# Benzamide

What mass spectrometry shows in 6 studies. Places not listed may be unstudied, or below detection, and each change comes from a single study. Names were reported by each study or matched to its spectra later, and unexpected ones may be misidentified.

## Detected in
saliva (Homo sapiens): 2 studies
mother bulb (Corydalis yanhusuo): 1 study
son bulb (Corydalis yanhusuo): 1 study
fruit (Eriobotrya japonica): 1 study
blood serum (Homo sapiens): 1 study
blood plasma (Homo sapiens): 1 study

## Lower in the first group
son bulbs of field-grown Corydalis yanhusuo | maturity period vs expansion period | 1.7-fold (n=3)

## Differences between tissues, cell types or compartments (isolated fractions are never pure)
Corydalis yanhusuo | son bulb vs mother bulb, expansion period | 1.6-fold higher (n=3)